Methylglutamic acid

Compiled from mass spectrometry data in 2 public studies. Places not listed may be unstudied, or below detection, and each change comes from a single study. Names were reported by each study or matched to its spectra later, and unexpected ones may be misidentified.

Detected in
• liver (Sus scrofa) — 1 study

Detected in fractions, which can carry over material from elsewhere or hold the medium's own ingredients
• HL-1 cells, culture medium (Mus musculus) — 1 study

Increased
• Pseudomonas aeruginosa sepsis (18 h) vs saline infusion, in liver of pigs: 7.2x (n=9)